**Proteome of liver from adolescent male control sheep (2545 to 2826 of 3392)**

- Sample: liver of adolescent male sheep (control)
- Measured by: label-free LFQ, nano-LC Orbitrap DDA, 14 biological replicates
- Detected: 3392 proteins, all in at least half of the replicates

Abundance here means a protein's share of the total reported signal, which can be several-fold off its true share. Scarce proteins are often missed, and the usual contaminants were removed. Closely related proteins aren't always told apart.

| rank | gene | protein | organism | abundance (ppm) |
| --- | --- | --- | --- | --- |
| 2545 | TOM1 | Target of myb1 | Bos taurus | 6.9 |
| 2546 | SSBP1 | Single-stranded DNA-binding protein, mitochondrial | Bos taurus | 6.9 |
| 2547 | W5P3E7 | Uncharacterized protein | Ovis aries | 6.9 |
| 2548 | UBE2K | Ubiquitin-conjugating enzyme E2 K | Bos taurus | 6.9 |
| 2549 | DHRSX | Dehydrogenase/reductase X-linked | Ovis aries | 6.9 |
| 2550 | MSMO1 | Methylsterol monooxygenase 1 | Sus scrofa | 6.9 |
| 2551 | CHCHD2 | Coiled-coil-helix-coiled-coil-helix domain containing 2 | Bos taurus | 6.9 |
| 2552 | SOAT2 | O-acyltransferase | Bos taurus | 6.9 |
| 2553 | TUBB2B | Tubulin beta-2B chain | Bos taurus | 6.9 |
| 2554 | W5PR65 | Uncharacterized protein | Ovis aries | 6.9 |
| 2555 | PBXIP1 | PBX homeobox interacting protein 1 | Ovis aries | 6.9 |
| 2556 | ACAD8 | Isobutyryl-CoA dehydrogenase, mitochondrial | Bos taurus | 6.9 |
| 2557 | STUB1 | STIP1 homology and U-box containing protein 1 | Sus scrofa | 6.9 |
| 2558 | DSTN | Destrin | Bos taurus | 6.8 |
| 2559 | TSFM | Elongation factor Ts, mitochondrial | Bos taurus | 6.8 |
| 2560 | CASP6 | Caspase 6 | Ovis aries | 6.8 |
| 2561 | PFDN1 | Prefoldin subunit 1 | Bos taurus | 6.8 |
| 2562 | NUDT2 | Bis(5'-nucleosyl)-tetraphosphatase [asymmetrical] | Bos taurus | 6.8 |
| 2563 | GAA | Glucosidase alpha, acid | Ovis aries | 6.8 |
| 2564 | TPRKB | TP53RK binding protein | Ovis aries | 6.8 |
| 2565 | IFIT1 | Interferon induced protein with tetratricopeptide repeats 1 | Ovis aries | 6.8 |
| 2566 | W5PDX5 | Uncharacterized protein | Ovis aries | 6.8 |
| 2567 | UMPS | Uridine monophosphate synthetase | Ovis aries | 6.8 |
| 2568 | HIKESHI | Protein Hikeshi | Bos taurus | 6.8 |
| 2569 | PMM2 | Phosphomannomutase 2 | Bos taurus | 6.8 |
| 2570 | SEC24B | SEC24 homolog B, COPII coat complex component | Ovis aries | 6.8 |
| 2571 | ACADVL | Acyl-CoA dehydrogenase, very long chain | Sus scrofa | 6.7 |
| 2572 | ATXN2L | Uncharacterized protein | Bos taurus | 6.7 |
| 2573 | CD48 | CD48 molecule | Equus caballus | 6.7 |
| 2574 | PEG3 | Paternally-expressed gene 3 protein | Bos taurus | 6.7 |
| 2575 | GTF3C1 | General transcription factor IIIC subunit 1 | Ovis aries | 6.7 |
| 2576 | FLOT2 | Flotillin-2 | Bos taurus | 6.7 |
| 2577 | ECHDC1 | Ethylmalonyl-CoA decarboxylase 1 | Ovis aries | 6.7 |
| 2578 | PTDSS1 | Phosphatidylserine synthase 1 | Ovis aries | 6.7 |
| 2579 | RMDN1 | Uncharacterized protein | Bos taurus | 6.7 |
| 2580 | CAV1 | Caveolin-1 | Ovis aries | 6.7 |
| 2581 | PSMD9 | 26S proteasome non-ATPase regulatory subunit 9 | Bos taurus | 6.7 |
| 2582 | AHNAK2 | Uncharacterized protein | Sus scrofa | 6.6 |
| 2583 | PPP5C | Serine/threonine-protein phosphatase | Bos taurus | 6.6 |
| 2584 | LOC511936 | Cytochrome P450 2J2 | Bos taurus | 6.6 |
| 2585 | PSPC1 | Paraspeckle component 1 | Bos taurus | 6.6 |
| 2586 | KMO | Kynurenine 3-monooxygenase | Ovis aries | 6.6 |
| 2587 | SUGP2 | SURP and G-patch domain containing 2 | Ovis aries | 6.6 |
| 2588 | PFKFB1 | 6-phosphofructo-2-kinase/fructose-2,6-biphosphatase 1 | Ovis aries | 6.6 |
| 2589 | CDH16 | Cadherin 16 | Ovis aries | 6.6 |
| 2590 | COL1A1 | Collagen type I alpha 1 chain | Sus scrofa | 6.6 |
| 2591 | MKI67 | Marker of proliferation Ki-67 | Ovis aries | 6.5 |
| 2592 | FDX1 | Adrenodoxin | Ovis aries | 6.5 |
| 2593 | PFKP | 6-phosphofructokinase | Ovis aries | 6.5 |
| 2594 | SAE1 | SUMO-activating enzyme subunit 1 | Bos taurus | 6.5 |
| 2595 | AFG3L2 | AFG3 like matrix AAA peptidase subunit 2 | Ovis aries | 6.5 |
| 2596 | SELENOO | Uncharacterized protein | Bos taurus | 6.5 |
| 2597 | UBAP2L | UBAP2L protein | Bos taurus | 6.5 |
| 2598 | UBA3 | Ubiquitin-like modifier-activating enzyme 3 | Bos taurus | 6.5 |
| 2599 | SMC3 | Structural maintenance of chromosomes protein | Equus caballus | 6.5 |
| 2600 | FOXP1 | Forkhead box P1 | Sus scrofa | 6.5 |
| 2601 | FKBP8 | Peptidylprolyl isomerase | Bos taurus | 6.5 |
| 2602 | DYNC1H1 | Uncharacterized protein | Bos taurus | 6.5 |
| 2603 | DPF3 | Double PHD fingers 3 | Equus caballus | 6.5 |
| 2604 | DNASE2 | Deoxyribonuclease-2-alpha | Bos taurus | 6.5 |
| 2605 | PSMD4 | 26S proteasome non-ATPase regulatory subunit 4 | Bos taurus | 6.5 |
| 2606 | MARCHF5 | E3 ubiquitin-protein ligase MARCHF5 | Bos taurus | 6.5 |
| 2607 | LCNL1 | Lipocalin like 1 | Bos taurus | 6.4 |
| 2608 | RPL26 | Large ribosomal subunit protein uL24 | Bos taurus | 6.4 |
| 2609 | EFL1 | Elongation factor like GTPase 1 | Ovis aries | 6.4 |
| 2610 | MAPK15 | Mitogen-activated protein kinase | Sus scrofa | 6.4 |
| 2611 | EFEMP1 | EGF containing fibulin like extracellular matrix protein 1 | Ovis aries | 6.4 |
| 2612 | EFHD2 | EF-hand domain-containing protein D2 | Bos taurus | 6.4 |
| 2613 | UFL1 | UFM1 specific ligase 1 | Equus caballus | 6.4 |
| 2614 | STAB1 | Stabilin 1 | Bos taurus | 6.4 |
| 2615 | ACOX3 | Acyl-coenzyme A oxidase | Bos taurus | 6.4 |
| 2616 | AP3D1 | AP-3 complex subunit delta-1 | Bos taurus | 6.4 |
| 2617 | HAO2 | Hydroxyacid oxidase 2 | Ovis aries | 6.4 |
| 2618 | ALCAM | CD166 antigen | Bos taurus | 6.4 |
| 2619 | PTPN1 | Tyrosine-protein phosphatase non-receptor type | Bos taurus | 6.4 |
| 2620 | LRRFIP2 | LRR binding FLII interacting protein 2 | Ovis aries | 6.4 |
| 2621 | CLUH | Clustered mitochondria protein homolog | Bos taurus | 6.4 |
| 2622 | HCCS | Holocytochrome c-type synthase | Bos taurus | 6.4 |
| 2623 | LUC7L | LUC7-like (S. cerevisiae) | Bos taurus | 6.4 |
| 2624 | RAB5B | RAB5B, member RAS oncogene family | Equus caballus | 6.4 |
| 2625 | DPY19L1 | Dpy-19 like 1 | Bos taurus | 6.4 |
| 2626 | 40 | DNA helicase/primase complex-associated protein | Equine herpesvirus 2 | 6.4 |
| 2627 | A5JV04 | Stabilin-1 interacting chitinase-like protein | Ovis aries | 6.4 |
| 2628 | MSH2 | DNA mismatch repair protein Msh2 | Bos taurus | 6.3 |
| 2629 | LIN7A | Protein lin-7 homolog A | Bos taurus | 6.3 |
| 2630 | UCHL1 | Ubiquitin carboxyl-terminal hydrolase isozyme L1 | Bos taurus | 6.3 |
| 2631 | PITPNA | Phosphatidylinositol transfer protein alpha isoform | Bos taurus | 6.3 |
| 2632 | SAAL1 | Serum amyloid A like 1 | Bos taurus | 6.3 |
| 2633 | WAPL | WAPL cohesin release factor | Sus scrofa | 6.3 |
| 2634 | PTPN23 | Protein tyrosine phosphatase, non-receptor type 23 | Bos taurus | 6.3 |
| 2635 | GALNS | Galactosamine (N-acetyl)-6-sulfatase | Ovis aries | 6.3 |
| 2636 | LECT2 | Leukocyte cell-derived chemotaxin-2 | Bos taurus | 6.3 |
| 2637 | ACOT8 | Acyl-CoA thioesterase 8 | Ovis aries | 6.3 |
| 2638 | NUPL1 | NUPL1 protein | Bos taurus | 6.2 |
| 2639 | SHTN1 | Shootin 1 | Ovis aries | 6.2 |
| 2640 | KPNA6 | Importin subunit alpha | Equus caballus | 6.2 |
| 2641 | NFU1 | NFU1 iron-sulfur cluster scaffold | Bos taurus | 6.2 |
| 2642 | TMEM248 | Transmembrane protein 248 | Bos taurus | 6.2 |
| 2643 | NPC2 | NPC intracellular cholesterol transporter 2 | Bos taurus | 6.2 |
| 2644 | WASHC5 | WASH complex subunit 5 | Equus caballus | 6.2 |
| 2645 | ELMSAN1 | ELM2 and Myb/SANT domain containing 1 | Ovis aries | 6.2 |
| 2646 | C16orf62 | Chromosome 16 open reading frame 62 | Bos taurus | 6.1 |
| 2647 | ATP2B2 | Calcium-transporting ATPase | Sus scrofa | 6.1 |
| 2648 | HBS1L | Uncharacterized protein | Bos taurus | 6.1 |
| 2649 | SCPEP1 | Carboxypeptidase | Ovis aries | 6.1 |
| 2650 | FXR1 | FMR1 autosomal homolog 1 | Sus scrofa | 6.1 |
| 2651 | PMPCA | Peptidase, mitochondrial processing alpha subunit | Equus caballus | 6.1 |
| 2652 | RALB | RAS like proto-oncogene B | Bos taurus | 6.1 |
| 2653 | SFXN5 | Sideroflexin | Ovis aries | 6.1 |
| 2654 | MTTP | Microsomal triglyceride transfer protein large subunit | Sus scrofa | 6.1 |
| 2655 | TAT | Tyrosine aminotransferase | Ovis aries | 6.1 |
| 2656 | RAB5C | Ras-related protein Rab-5C | Bos taurus | 6.1 |
| 2657 | LOC101122794 | Glycylpeptide N-tetradecanoyltransferase | Ovis aries | 6.1 |
| 2658 | KRT7 | Keratin 7 | Ovis aries | 6 |
| 2659 | SYPL1 | Synaptophysin like 1 | Ovis aries | 6 |
| 2660 | CRELD2 | Cysteine rich with EGF like domains 2 | Ovis aries | 6 |
| 2661 | CTSA | Carboxypeptidase | Ovis aries | 6 |
| 2662 | LOC110257891 | HSF-type DNA-binding domain-containing protein | Sus scrofa | 6 |
| 2663 | PDLIM7 | PDZ and LIM domain protein 7 | Bos taurus | 6 |
| 2664 | UFD1 | Ubiquitin recognition factor in ER associated degradation 1 | Sus scrofa | 6 |
| 2665 | DPP7 | DPP7 protein | Bos taurus | 6 |
| 2666 | MT-CO1 | Cytochrome c oxidase subunit 1 | Ovis aries | 6 |
| 2667 | MARS | Methionyl-tRNA synthetase | Ovis aries | 6 |
| 2668 | SEC14L3 | SEC14 like lipid binding 3 | Ovis aries | 6 |
| 2669 | C19orf70 | MICOS complex subunit MIC13 | Bos taurus | 6 |
| 2670 | A6QQF5 | Quinone oxidoreductase-like protein 2 | Bos taurus | 5.9 |
| 2671 | NGFR | NGFR protein | Bos taurus | 5.9 |
| 2672 | PDHA2 | Pyruvate dehydrogenase alpha 2 | Sus scrofa | 5.9 |
| 2673 | HSPA6 | Heat shock 70kDa protein 6 (HSP70B) | Sus scrofa | 5.9 |
| 2674 | SLA-2 | MHC class I antigen | Sus scrofa | 5.9 |
| 2675 | ABCB7 | Uncharacterized protein | Bos taurus | 5.9 |
| 2676 | PDIA4 | Protein disulfide-isomerase | Sus scrofa | 5.9 |
| 2677 | LMNB2 | Lamin B2 | Ovis aries | 5.9 |
| 2678 | MTIF3 | Mitochondrial translational initiation factor 3 | Ovis aries | 5.8 |
| 2679 | CAB39 | Calcium-binding protein 39 | Bos taurus | 5.8 |
| 2680 | NBAS | Neuroblastoma amplified sequence | Ovis aries | 5.8 |
| 2681 | ESAM | Endothelial cell adhesion molecule | Bos taurus | 5.8 |
| 2682 | OGFOD3 | 2-oxoglutarate and iron dependent oxygenase domain containing 3 | Equus caballus | 5.7 |
| 2683 | CUL3 | Cullin 3 | Equus caballus | 5.7 |
| 2684 | LOC100523167 | Olfactory receptor | Sus scrofa | 5.7 |
| 2685 | TBRG4 | FAST kinase domain-containing protein 4 | Bos taurus | 5.7 |
| 2686 | PDHX | Pyruvate dehydrogenase protein X component | Bos taurus | 5.7 |
| 2687 | SRP19 | Signal recognition particle 19 kDa protein | Equus caballus | 5.7 |
| 2688 | DNPH1 | 2-deoxynucleoside 5-phosphate N-hydrolase 1 | Ovis aries | 5.7 |
| 2689 | AP2A1 | AP-2 complex subunit alpha | Bos taurus | 5.7 |
| 2690 | IK | IK cytokine, down-regulator of HLA II | Bos taurus | 5.7 |
| 2691 | MBL-A | Mannan-binding lectin A | Bos taurus | 5.7 |
| 2692 | DYNC1I2 | Cytoplasmic dynein 1 intermediate chain 2 | Bos taurus | 5.7 |
| 2693 | EIF2B2 | Translation initiation factor eIF2B subunit beta | Bos taurus | 5.7 |
| 2694 | NAA11 | N(alpha)-acetyltransferase 11, NatA catalytic subunit | Bos taurus | 5.6 |
| 2695 | DUSP3 | Dual specificity phosphatase 3 | Equus caballus | 5.6 |
| 2696 | LPCAT3 | Lysophosphatidylcholine acyltransferase 3 | Sus scrofa | 5.6 |
| 2697 | W5PFX4 | Uncharacterized protein | Ovis aries | 5.6 |
| 2698 | RDH14 | Retinol dehydrogenase 14 | Bos taurus | 5.6 |
| 2699 | TMEM167A | Protein kish-A | Bos taurus | 5.6 |
| 2700 | NOP16 | Nucleolar protein 16 | Bos taurus | 5.6 |
| 2701 | GDI2 | Rab GDP dissociation inhibitor | Equus caballus | 5.6 |
| 2702 | ARL3 | ADP-ribosylation factor-like protein 3 | Bos taurus | 5.5 |
| 2703 | NCOA5 | Nuclear receptor coactivator 5 | Equus caballus | 5.5 |
| 2704 | AGO2 | Protein argonaute-2 | Bos taurus | 5.5 |
| 2705 | MMAB | Methylmalonic aciduria (cobalamin deficiency) cblB type | Sus scrofa | 5.5 |
| 2706 | MMGT1 | ER membrane protein complex subunit 5 | Bos taurus | 5.5 |
| 2707 | GYS2 | Glycogen [starch] synthase | Ovis aries | 5.5 |
| 2708 | K9KD17 | Asparaginyl-tRNA synthetase, cytoplasmic-like protein | Equus caballus | 5.5 |
| 2709 | FRMPD3 | FERM and PDZ domain containing 3 | Sus scrofa | 5.5 |
| 2710 | HK1 | Hexokinase 1 | Ovis aries | 5.5 |
| 2711 | DDX5 | DEAD-box helicase 5 | Equus caballus | 5.5 |
| 2712 | ADPGK | ADP dependent glucokinase | Ovis aries | 5.5 |
| 2713 | CUL1 | Cullin 1 | Equus caballus | 5.5 |
| 2714 | LOC517246 | LOC517246 protein | Bos taurus | 5.4 |
| 2715 | ARHGAP35 | Rho GTPase-activating protein 35 | Sus scrofa | 5.4 |
| 2716 | BoLA | Non-MHC class I antigen | Bos taurus | 5.4 |
| 2717 | ATP6V1E1 | V-type proton ATPase subunit E 1 | Bos taurus | 5.4 |
| 2718 | SDF4 | 45 kDa calcium-binding protein | Bos taurus | 5.4 |
| 2719 | DEK | DEK protein | Bos taurus | 5.4 |
| 2720 | ZFR | Zinc finger RNA binding protein | Sus scrofa | 5.4 |
| 2721 | DHRS12 | Dehydrogenase/reductase SDR family member 12 | Bos taurus | 5.4 |
| 2722 | TNPO3 | Transportin 3 | Bos taurus | 5.4 |
| 2723 | PSMD5 | 26S proteasome non-ATPase regulatory subunit 5 | Bos taurus | 5.3 |
| 2724 | SH2D4A | SH2 domain containing 4A | Bos taurus | 5.3 |
| 2725 | C8B | Complement C8 beta chain | Ovis aries | 5.3 |
| 2726 | RBM4 | RNA-binding protein 4 | Bos taurus | 5.3 |
| 2727 | CPSF7 | Cleavage and polyadenylation specific factor 7 | Bos taurus | 5.3 |
| 2728 | AP3B1 | AP-3 complex subunit beta | Ovis aries | 5.3 |
| 2729 | AACS | Acetoacetyl-CoA synthetase | Bos taurus | 5.3 |
| 2730 | ANP32B | Uncharacterized protein | Sus scrofa | 5.3 |
| 2731 | ACSS1 | Acetyl-coenzyme A synthetase | Ovis aries | 5.3 |
| 2732 | F11R | F11 receptor | Sus scrofa | 5.2 |
| 2733 | SNX4 | Sorting nexin-4 | Bos taurus | 5.2 |
| 2734 | PGP | Glycerol-3-phosphate phosphatase | Bos taurus | 5.2 |
| 2735 | NAT10 | RNA cytidine acetyltransferase | Ovis aries | 5.2 |
| 2736 | CPS1 | Uncharacterized protein | Equus caballus | 5.2 |
| 2737 | DHCR7 | 7-dehydrocholesterol reductase | Ovis aries | 5.2 |
| 2738 | CDH1 | Cadherin 1 | Ovis aries | 5.2 |
| 2739 | SMC1A | Structural maintenance of chromosomes protein 1A | Bos taurus | 5.2 |
| 2740 | EIF4B | Eukaryotic translation initiation factor 4B | Bos taurus | 5.2 |
| 2741 | MBD1 | Methyl-CpG binding domain protein 1 | Bos taurus | 5.2 |
| 2742 | EIF2B4 | Eukaryotic translation initiation factor 2B subunit delta | Ovis aries | 5.2 |
| 2743 | B0FYY6 | Integrin subunit alphaV | Camelus bactrianus | 5.2 |
| 2744 | FBLN5 | Fibulin-5 | Bos taurus | 5.2 |
| 2745 | APOD | Apolipoprotein D | Sus scrofa | 5.2 |
| 2746 | CPXV199 | CPXV199 protein | Cowpox virus | 5.1 |
| 2747 | AP-B | Aminopeptidase B | Bos taurus | 5.1 |
| 2748 | FMR1 | Fragile X mental retardation 1 | Bos taurus | 5.1 |
| 2749 | REEP5 | Receptor expression-enhancing protein | Ovis aries | 5.1 |
| 2750 | DAP | Death-associated protein 1 | Bos taurus | 5.1 |
| 2751 | PPIE | Peptidyl-prolyl cis-trans isomerase E | Bos taurus | 5.1 |
| 2752 | ERCC3 | ERCC excision repair 3, TFIIH core complex helicase subunit | Ovis aries | 5 |
| 2753 | STXBP3 | Syntaxin binding protein 3 | Bos taurus | 5 |
| 2754 | DCTPP1 | dCTP pyrophosphatase 1 | Bos taurus | 5 |
| 2755 | LARP4 | La ribonucleoprotein domain family member 4 | Ovis aries | 5 |
| 2756 | ACOT6 | Uncharacterized protein | Bos taurus | 5 |
| 2757 | CLCC1 | Chloride channel CLIC like 1 | Ovis aries | 5 |
| 2758 | BGN | Biglycan | Ovis aries | 5 |
| 2759 | NDUFB6 | NADH dehydrogenase [ubiquinone] 1 beta subcomplex subunit 6 | Bos taurus | 5 |
| 2760 | FCGRT | Uncharacterized protein | Bos taurus | 5 |
| 2761 | MGC127055 | Cytochrome P450 | Bos taurus | 5 |
| 2762 | PXMP2 | Peroxisomal membrane protein 2 | Bos taurus | 5 |
| 2763 | ARL1 | ADP-ribosylation factor-like protein 1 | Bos taurus | 5 |
| 2764 | F9 | Coagulation factor IX | Bos taurus | 5 |
| 2765 | CRKL | CRK like proto-oncogene, adaptor protein | Sus scrofa | 4.9 |
| 2766 | ZNRF2 | ZNRF2 protein | Bos taurus | 4.9 |
| 2767 | ZNF326 | DBIRD complex subunit ZNF326 | Bos taurus | 4.9 |
| 2768 | ENPP3 | Ectonucleotide pyrophosphatase/phosphodiesterase family member 3 | Bos taurus | 4.9 |
| 2769 | PRRC2A | Proline rich coiled-coil 2A | Ovis aries | 4.9 |
| 2770 | NEK6 | NEK6 protein | Bos taurus | 4.9 |
| 2771 | LOC101112162 | Beta-hexosaminidase | Ovis aries | 4.9 |
| 2772 | NBEA | Neurobeachin | Ovis aries | 4.9 |
| 2773 | F6VDI5 | 6-pyruvoyl tetrahydrobiopterin synthase | Equus caballus | 4.9 |
| 2774 | GBF1 | Golgi brefeldin A resistant guanine nucleotide exchange factor 1 | Ovis aries | 4.9 |
| 2775 | MOGS | Mannosyl-oligosaccharide glucosidase | Equus caballus | 4.9 |
| 2776 | W5PZ10 | Uncharacterized protein | Ovis aries | 4.9 |
| 2777 | TIAL1 | TIA1 cytotoxic granule associated RNA binding protein like 1 | Equus caballus | 4.9 |
| 2778 | NEDD8 | Ubiquitin-like protein NEDD8 | Bos taurus | 4.9 |
| 2779 | GRIA2 | Glutamate receptor, ionotropic, AMPA 2 | Bos taurus | 4.9 |
| 2780 | NME7 | NME/NM23 family member 7 | Sus scrofa | 4.9 |
| 2781 | RBM8A | RNA-binding protein 8A | Bos taurus | 4.9 |
| 2782 | ERICH5 | Glutamate-rich protein 5 | Bos taurus | 4.9 |
| 2783 | COA4 | Cytochrome c oxidase assembly factor 4 homolog | Sus scrofa | 4.9 |
| 2784 | NOL6 | Nucleolar protein 6 | Bos taurus | 4.9 |
| 2785 | NLN | Neurolysin | Ovis aries | 4.8 |
| 2786 | DRG2 | Developmentally-regulated GTP-binding protein 2 | Bos taurus | 4.8 |
| 2787 | APRT | Adenine phosphoribosyltransferase | Ovis aries | 4.8 |
| 2788 | ARHGEF1 | Rho guanine nucleotide exchange factor 1 | Ovis aries | 4.8 |
| 2789 | MT-ND2 | NADH-ubiquinone oxidoreductase chain 2 | Ovis aries | 4.8 |
| 2790 | TMX2 | Thioredoxin-related transmembrane protein 2 | Bos taurus | 4.8 |
| 2791 | ABI1 | Abl interactor 1 | Sus scrofa | 4.8 |
| 2792 | RRAS | related Ras Viral (R-ras) oncogene homolog | Bos taurus | 4.8 |
| 2793 | PIK3AP1 | Phosphoinositide-3-kinase adaptor protein 1 | Ovis aries | 4.8 |
| 2794 | NUP205 | Nucleoporin 205 | Sus scrofa | 4.7 |
| 2795 | CYR61 | Cysteine rich angiogenic inducer 61 | Ovis aries | 4.7 |
| 2796 | GOSR1 | Golgi SNAP receptor complex member 1 | Bos taurus | 4.7 |
| 2797 | LMF2 | Lipase maturation factor | Ovis aries | 4.7 |
| 2798 | Q6IED6 | Putative 6-16 protein | Ovis aries | 4.7 |
| 2799 | RDH10 | Retinol dehydrogenase 10 | Bos taurus | 4.7 |
| 2800 | FKBP10 | Peptidylprolyl isomerase | Ovis aries | 4.7 |
| 2801 | NUDCD3 | NudC domain containing 3 | Bos taurus | 4.7 |
| 2802 | METAP2 | Methionine aminopeptidase 2 | Bos taurus | 4.7 |
| 2803 | PTOV1 | Prostate tumor-overexpressed gene 1 protein homolog | Bos taurus | 4.6 |
| 2804 | CD58 | CD58 molecule | Ovis aries | 4.6 |
| 2805 | NOP56 | NOP56 ribonucleoprotein | Ovis aries | 4.6 |
| 2806 | ANO6 | Anoctamin | Ovis aries | 4.6 |
| 2807 | ZYX | Zyxin | Ovis aries | 4.6 |
| 2808 | ROCK2 | Rho-associated protein kinase 2 | Sus scrofa | 4.6 |
| 2809 | NCAPH | Condensin complex subunit 2 | Ovis aries | 4.6 |
| 2810 | GNA14 | Guanine nucleotide-binding protein subunit alpha-14 | Bos taurus | 4.6 |
| 2811 | PLBD2 | Putative phospholipase B-like 2 | Bos taurus | 4.6 |
| 2812 | MDS018 | Phosphopantothenoylcysteine decarboxylase | Bos taurus | 4.6 |
| 2813 | PRKCB | Protein kinase C beta type | Bos taurus | 4.6 |
| 2814 | MPP6 | Membrane palmitoylated protein 6 | Bos taurus | 4.6 |
| 2815 | SGTA | Small glutamine-rich tetratricopeptide repeat-containing protein alpha | Bos taurus | 4.6 |
| 2816 | NCAPG | Non-SMC condensin I complex subunit G | Ovis aries | 4.5 |
| 2817 | TMEM131 | Transmembrane protein 131 | Sus scrofa | 4.5 |
| 2818 | XPC | XPC complex subunit, DNA damage recognition and repair factor | Bos taurus | 4.5 |
| 2819 | MCAT | Malonyl-CoA-acyl carrier protein transacylase | Ovis aries | 4.5 |
| 2820 | AKT2 | AKT serine/threonine kinase 2 | Equus caballus | 4.5 |
| 2821 | A4ZYA6 | Vimentin | Ovis aries | 4.5 |
| 2822 | ZC3HAV1 | Zinc finger CCCH-type containing, antiviral 1 | Bos taurus | 4.5 |
| 2823 | W5NRR0 | Uncharacterized protein | Ovis aries | 4.4 |
| 2824 | SNRNP70 | U1 small nuclear ribonucleoprotein 70 kDa | Bos taurus | 4.4 |
| 2825 | COPG1 | Coatomer subunit gamma | Sus scrofa | 4.4 |
| 2826 | RTCA | RNA 3'-terminal phosphate cyclase | Bos taurus | 4.4 |